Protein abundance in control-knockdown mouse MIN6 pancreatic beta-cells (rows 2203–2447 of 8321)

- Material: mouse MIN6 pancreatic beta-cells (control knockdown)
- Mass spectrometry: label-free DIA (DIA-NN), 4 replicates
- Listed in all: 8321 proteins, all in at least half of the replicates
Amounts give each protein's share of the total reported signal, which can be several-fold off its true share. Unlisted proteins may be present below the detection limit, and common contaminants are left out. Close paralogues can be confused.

Hspbp1 (Hsp70-binding protein 1): 88 ppm; Rab4b (Ras-related protein Rab-4B): 88 ppm; Xrn1 (5'-3' exoribonuclease 1): 88 ppm; Hsd17b4 (Peroxisomal multifunctional enzyme type 2): 88 ppm; Mia2 (Melanoma inhibitory activity protein 2): 88 ppm; Slc31a1 (High affinity copper uptake protein 1): 88 ppm; Ppp1r3d (Protein phosphatase 1 regulatory subunit): 87 ppm; Ctbp1 (C-terminal binding protein 1): 87 ppm; Ndrg1 (Protein NDRG1): 87 ppm; Pex19 (Peroxisomal biogenesis factor 19): 87 ppm; Aldh5a1 (Succinate-semialdehyde dehydrogenase, mitochondrial): 87 ppm; Kdm2a (Lysine-specific demethylase 2A): 87 ppm; Ythdc1 (YTH domain-containing protein 1): 87 ppm; Zfhx2 (Zinc finger homeobox protein 2): 87 ppm; Spryd7 (SPRY domain-containing protein 7): 87 ppm; Gpkow (G-patch domain and KOW motifs-containing protein): 87 ppm; Cttn (Src substrate cortactin): 87 ppm; Pcm1 (Pericentriolar material 1 protein): 87 ppm; Cox16 (Cytochrome c oxidase assembly protein COX16 homolog, mitochondrial): 87 ppm; Scel (Sciellin): 87 ppm.
Herc1 (HECT and RLD domain containing E3 ubiquitin protein ligase family member 1): 87 ppm; Pak1ip1 (p21-activated protein kinase-interacting protein 1): 87 ppm; Cenpp (Centromere protein P): 87 ppm; Ntmt1 (N-terminal Xaa-Pro-Lys N-methyltransferase 1): 87 ppm; Mki67 (Proliferation marker protein Ki-67): 87 ppm; Ptpa (Serine/threonine-protein phosphatase 2A activator): 87 ppm; Psme3 (Proteasome activator complex subunit 3): 87 ppm; Dip2b (Disco-interacting protein 2 homolog B): 87 ppm; Kif21a (Kinesin-like protein KIF21A): 87 ppm; Snrpg (Small nuclear ribonucleoprotein G): 87 ppm; Ufsp2 (Ufm1-specific protease 2): 87 ppm; Pnn (Pinin): 86 ppm; Pcgf1 (Polycomb group RING finger protein 1): 86 ppm; Plxnb1 (Plexin-B1): 86 ppm; Mtnd4 (NADH-ubiquinone oxidoreductase chain 4): 86 ppm; Numbl (Numb-like protein): 86 ppm; Tbca (Tubulin-specific chaperone A): 86 ppm; Sphkap (A-kinase anchor protein SPHKAP): 86 ppm; Dpp7 (Dipeptidyl peptidase 2): 86 ppm; Kif5b (Kinesin-1 heavy chain): 86 ppm.
Acp6 (Lysophosphatidic acid phosphatase type 6): 86 ppm; Gla (Alpha-galactosidase A): 86 ppm; Syvn1 (E3 ubiquitin-protein ligase synoviolin): 86 ppm; Ttc32 (Tetratricopeptide repeat protein 32): 86 ppm; Akap10 (A-kinase anchor protein 10, mitochondrial): 86 ppm; Cep170 (Centrosomal protein of 170 kDa): 86 ppm; Fam83d (Protein FAM83D): 86 ppm; Bckdha (2-oxoisovalerate dehydrogenase subunit alpha): 86 ppm; Tnpo1 (Transportin-1): 86 ppm; Gps1 (COP9 signalosome complex subunit 1): 86 ppm; Pcyox1 (Prenylcysteine oxidase 1): 85 ppm; Bag2 (BAG family molecular chaperone regulator 2): 85 ppm; Kif2a (Kinesin-like protein KIF2A): 85 ppm; Tep1 (Telomerase protein component 1): 85 ppm; Btaf1 (B-TFIID TATA-box binding protein associated factor 1): 85 ppm; Dynlt1 (Dynein light chain Tctex-type 1): 85 ppm; Gtf2i (General transcription factor II-I): 85 ppm; Gale (UDP-glucose 4-epimerase): 85 ppm; Eif4b (Eukaryotic translation initiation factor 4B): 85 ppm; Dek (Protein DEK): 85 ppm.
Ube2i (Ubiquitin-conjugating enzyme E2I): 85 ppm; Wdr55 (WD repeat-containing protein 55): 85 ppm; Brix1 (Ribosome biogenesis protein BRX1 homolog): 85 ppm; Mbnl2 (Muscleblind-like protein 2): 85 ppm; Gspt2 (Eukaryotic peptide chain release factor GTP-binding subunit ERF3B): 85 ppm; Gnpda1 (Glucosamine-6-phosphate deaminase 1): 85 ppm; Rprd1b (Regulation of nuclear pre-mRNA domain-containing protein 1B): 84 ppm; Rbm12 (RNA-binding protein 12): 84 ppm; Ndufs5 (NADH dehydrogenase [ubiquinone] iron-sulfur protein 5): 84 ppm; Osbpl1a (Oxysterol-binding protein-related protein 1): 84 ppm; Galnt2 (Polypeptide N-acetylgalactosaminyltransferase 2): 84 ppm; Ears2 (Nondiscriminating glutamyl-tRNA synthetase EARS2, mitochondrial): 84 ppm; Usp15 (Ubiquitin carboxyl-terminal hydrolase 15): 84 ppm; Prkab1 (5'-AMP-activated protein kinase subunit beta-1): 84 ppm; Sec16a (Protein transport protein Sec16A): 84 ppm; Slc26a2 (Sulfate transporter): 84 ppm; Phactr1 (Phosphatase and actin regulator 1): 84 ppm; Mlycd (Malonyl-CoA decarboxylase, mitochondrial): 84 ppm; Bop1 (Ribosome biogenesis protein BOP1): 84 ppm; Snrpb2 (U2 small nuclear ribonucleoprotein B''): 84 ppm.
Snx4 (Sorting nexin-4): 84 ppm; Vac14 (Protein VAC14 homolog): 84 ppm; Mfn1 (Mitofusin-1): 84 ppm; Uvrag (UV radiation resistance-associated protein): 84 ppm; Fut8 (Alpha-(1,6)-fucosyltransferase): 84 ppm; Fdxr (NADPH:adrenodoxin oxidoreductase, mitochondrial): 84 ppm; Nip7 (60S ribosome subunit biogenesis protein NIP7 homolog): 84 ppm; Srp68 (Signal recognition particle subunit SRP68): 84 ppm; Coq3 (Ubiquinone biosynthesis O-methyltransferase, mitochondrial): 84 ppm; Nudt8 (Mitochondrial coenzyme A diphosphatase NUDT8): 84 ppm; Stx6 (Syntaxin-6): 84 ppm; Zfyve27 (Protrudin): 84 ppm; Rab21 (Ras-related protein Rab-21): 83 ppm; Prkar1b (cAMP-dependent protein kinase type I-beta regulatory subunit): 83 ppm; Upf2 (Regulator of nonsense transcripts 2): 83 ppm; Dnajb9 (DnaJ homolog subfamily B member 9): 83 ppm; Ybx1 (Y-box-binding protein 1): 83 ppm; Umps (Uridine 5'-monophosphate synthase): 83 ppm; Eef1akmt2 (EEF1A lysine methyltransferase 2): 83 ppm; Qars1 (Glutamine--tRNA ligase): 83 ppm.
Tmem131 (Transmembrane protein 131): 83 ppm; Gpc4 (Glypican-4): 83 ppm; Cebpz (CCAAT/enhancer binding protein zeta): 83 ppm; Rragc (Ras-related GTP-binding protein C): 83 ppm; Ppp3cb (Serine/threonine-protein phosphatase 2B catalytic subunit beta isoform): 83 ppm; Sgta (Small glutamine-rich tetratricopeptide repeat-containing protein alpha): 83 ppm; Ago3 (Protein argonaute-3): 83 ppm; Cdk1 (Cyclin-dependent kinase 1): 83 ppm; Poglut1 (Protein O-glucosyltransferase 1): 83 ppm; Naa50 (N-alpha-acetyltransferase 50): 83 ppm; Pafah1b1 (Platelet-activating factor acetylhydrolase IB subunit beta): 83 ppm; Lta4h (Leukotriene A-4 hydrolase): 83 ppm; Uck2 (Uridine-cytidine kinase 2): 83 ppm; Usp34 (Ubiquitin carboxyl-terminal hydrolase 34): 83 ppm; Praf2 (PRA1 family protein 2): 83 ppm; Dnajc5 (DnaJ homolog subfamily C member 5): 83 ppm; Pkd2 (Polycystin-2): 83 ppm; Limch1 (LIM and calponin homology domains-containing protein 1): 83 ppm; Ncor1 (Nuclear receptor co-repressor 1): 83 ppm; Phip (PH-interacting protein): 83 ppm.
Nipsnap2 (Protein NipSnap homolog 2): 83 ppm; Gpx2 (Glutathione peroxidase): 83 ppm; Hccs (Holocytochrome c-type synthase): 83 ppm; Ppil2 (RING-type E3 ubiquitin-protein ligase PPIL2): 83 ppm; Mrpl4 (Large ribosomal subunit protein uL4m): 83 ppm; Sgsm3 (Small G protein signaling modulator 3): 82 ppm; Ash2l (Set1/Ash2 histone methyltransferase complex subunit ASH2): 82 ppm; Rmdn1 (Regulator of microtubule dynamics protein 1): 82 ppm; Abcb7 (Iron-sulfur clusters transporter ABCB7, mitochondrial): 82 ppm; Eif1 (Eukaryotic translation initiation factor 1): 82 ppm; Hdgfl3 (Hepatoma-derived growth factor-related protein 3): 82 ppm; Anapc4 (Anaphase-promoting complex subunit 4): 82 ppm; Siae (Sialate O-acetylesterase): 82 ppm; Acat2 (Acetyl-CoA acetyltransferase, cytosolic): 82 ppm; Acads (Short-chain specific acyl-CoA dehydrogenase, mitochondrial): 82 ppm; Wdr45b (WD repeat domain phosphoinositide-interacting protein 3): 82 ppm; Rpl28 (Large ribosomal subunit protein eL28): 82 ppm; Arf6 (ADP-ribosylation factor 6): 82 ppm; Peg3 (Paternally-expressed gene 3 protein): 82 ppm; Cdhr1 (Cadherin-related family member 1): 82 ppm.
Hibadh (3-hydroxyisobutyrate dehydrogenase, mitochondrial): 82 ppm; Actr5 (Actin-related protein 5): 82 ppm; Hnrnpul1 (Heterogeneous nuclear ribonucleoprotein U-like protein 1): 82 ppm; Ggt7 (Glutathione hydrolase 7): 82 ppm; P4ha1 (Prolyl 4-hydroxylase subunit alpha-1): 82 ppm; Arb2a (Cotranscriptional regulator ARB2A): 82 ppm; Specc1l (Cytospin-A): 82 ppm; Snrnp40 (U5 small nuclear ribonucleoprotein 40 kDa protein): 82 ppm; Skic8 (Superkiller complex protein 8): 81 ppm; Stk4 (Serine/threonine-protein kinase 4): 81 ppm; Dpy30 (Protein dpy-30 homolog): 81 ppm; Nek7 (Serine/threonine-protein kinase Nek7): 81 ppm; Pwwp4a (PWWP domain containing 4A): 81 ppm; Rnf2 (E3 ubiquitin-protein ligase RING2): 81 ppm; Atad3a (ATPase family AAA domain-containing protein 3A): 81 ppm; Ywhah (14-3-3 protein eta): 81 ppm; Gpx4 (Phospholipid hydroperoxide glutathione peroxidase GPX4): 81 ppm; Poglut2 (Protein O-glucosyltransferase 2): 81 ppm; M6pr (Cation-dependent mannose-6-phosphate receptor): 81 ppm; 4931406C07Rik (RIKEN cDNA 4931406C07 gene): 81 ppm.
Tor1a (Torsin-1A): 81 ppm; Pals2 (Protein PALS2): 81 ppm; Hira (Protein HIRA): 81 ppm; Ndufb1 (NADH dehydrogenase [ubiquinone] 1 beta subcomplex subunit 1): 81 ppm; Rpap1 (RNA polymerase II-associated protein 1): 81 ppm; Tbc1d22a (TBC1 domain family member 22A): 81 ppm; Kif5c (Kinesin heavy chain isoform 5C): 81 ppm; Mta2 (Metastasis-associated protein MTA2): 81 ppm; Timm44 (Mitochondrial import inner membrane translocase subunit TIM44): 81 ppm; Nup43 (Nucleoporin Nup43): 81 ppm; Olfml3 (Olfactomedin-like protein 3): 81 ppm, detected in 3 of 4; Nagk (N-acetyl-D-glucosamine kinase): 81 ppm; Tmem87a (Transmembrane protein 87A): 81 ppm; Prnp (Major prion protein): 80 ppm; Cog8 (Conserved oligomeric Golgi complex subunit 8): 80 ppm; Ppih (Peptidyl-prolyl cis-trans isomerase H): 80 ppm; Ik (Protein Red): 80 ppm; Cmas (N-acylneuraminate cytidylyltransferase): 80 ppm; Gprin1 (G protein-regulated inducer of neurite outgrowth 1): 80 ppm; Eif4e (Eukaryotic translation initiation factor 4E): 80 ppm.
Psmd12 (26S proteasome non-ATPase regulatory subunit 12): 80 ppm; Ptpn3 (Tyrosine-protein phosphatase non-receptor type 3): 80 ppm; Camsap1 (Calmodulin regulated spectrin-associated protein 1): 80 ppm; Hpcal1 (Hippocalcin-like protein 1): 80 ppm; Shfl (Shiftless antiviral inhibitor of ribosomal frameshifting protein homolog): 80 ppm; Ogfod3 (2-oxoglutarate and iron-dependent oxygenase domain-containing protein 3): 80 ppm; Akr1c12 (Aldo-keto reductase a): 80 ppm; Zfp185 (Zinc finger protein 185): 80 ppm; Hs2st1 (Heparan sulfate 2-O-sulfotransferase 1): 80 ppm; Usp9x (Ubiquitin carboxyl-terminal hydrolase 9X): 79 ppm; Wdr26 (WD repeat-containing protein 26): 79 ppm; Mat2a (S-adenosylmethionine synthase isoform type-2): 79 ppm; Rad23b (UV excision repair protein RAD23 homolog B): 79 ppm; Pick1 (PRKCA-binding protein): 79 ppm; Arfgap1 (ADP-ribosylation factor GTPase-activating protein 1): 79 ppm; Adss2 (Adenylosuccinate synthetase isozyme 2): 79 ppm; Fahd1 (Oxaloacetate tautomerase FAHD1, mitochondrial): 79 ppm; Tha1 (L-threonine aldolase): 79 ppm; Eea1 (Early endosome antigen 1): 79 ppm; Ralgapa2 (Ral GTPase-activating protein subunit alpha-2): 79 ppm.
Tra2b (Transformer-2 protein homolog beta): 79 ppm; Kif4 (Chromosome-associated kinesin KIF4): 79 ppm; Map3k2 (Mitogen-activated protein kinase kinase kinase 2): 79 ppm; Gmppb (Mannose-1-phosphate guanylyltransferase catalytic subunit beta): 79 ppm; Ppp4r3b (Serine/threonine-protein phosphatase 4 regulatory subunit 3B): 79 ppm; Atg2b (Autophagy-related protein 2 homolog B): 79 ppm; Dock7 (Dedicator of cytokinesis protein 7): 79 ppm; Ankrd11 (Ankyrin repeat domain-containing protein 11): 79 ppm; Ankrd28 (Serine/threonine-protein phosphatase 6 regulatory ankyrin repeat subunit A): 79 ppm; Pwwp2a (PWWP domain-containing protein 2A): 79 ppm; Fkbp5 (Peptidyl-prolyl cis-trans isomerase FKBP5): 79 ppm; Rph3al (Rab effector Noc2): 79 ppm; Rfx5 (DNA-binding protein Rfx5): 78 ppm; Smap1 (Stromal membrane-associated protein 1): 78 ppm; Cog7 (Conserved oligomeric Golgi complex subunit 7): 78 ppm; Ppme1 (Protein phosphatase methylesterase 1): 78 ppm; Rpa1 (Replication protein A 70 kDa DNA-binding subunit): 78 ppm; Arl6 (ADP-ribosylation factor-like protein 6): 78 ppm; Raver1 (Ribonucleoprotein PTB-binding 1): 78 ppm; Ubr5 (E3 ubiquitin-protein ligase UBR5): 78 ppm.
Parn (Poly(A)-specific ribonuclease PARN): 78 ppm; Gdap2 (Ganglioside-induced differentiation-associated protein 2): 78 ppm; Nme3 (Nucleoside diphosphate kinase 3): 78 ppm; Elob (Elongin-B): 78 ppm; Nras (GTPase NRas): 78 ppm; Mef2d (Myocyte-specific enhancer factor 2D): 78 ppm; Acbd3 (Golgi resident protein GCP60): 78 ppm; Metap1 (Methionine aminopeptidase 1): 78 ppm; Mtmr6 (Phosphatidylinositol-3,5-bisphosphate 3-phosphatase MTMR6): 78 ppm; Smc4 (Structural maintenance of chromosomes protein 4): 78 ppm; Dctn2 (Dynactin subunit 2): 78 ppm; Pmpca (Mitochondrial-processing peptidase subunit alpha): 78 ppm; Ndufaf4 (NADH dehydrogenase [ubiquinone] 1 alpha subcomplex assembly factor 4): 78 ppm; Pdcd6 (Programmed cell death protein 6): 78 ppm; Ftl1 (Ferritin): 78 ppm; Daxx (Death domain-associated protein 6): 78 ppm; Hcn4 (Potassium/sodium hyperpolarization-activated cyclic nucleotide-gated channel 4): 78 ppm; Rpusd2 (Pseudouridylate synthase RPUSD2): 78 ppm; Flna (Filamin-A): 78 ppm; Ehd3 (EH domain-containing protein 3): 78 ppm.
Arfgap3 (ADP-ribosylation factor GTPase-activating protein 3): 78 ppm; Pspc1 (Paraspeckle component 1): 78 ppm; Rgs7 (Regulator of G protein signaling 7): 78 ppm; Nudt12 (NAD-capped RNA hydrolase NUDT12): 78 ppm; Btf3 (Transcription factor BTF3): 78 ppm.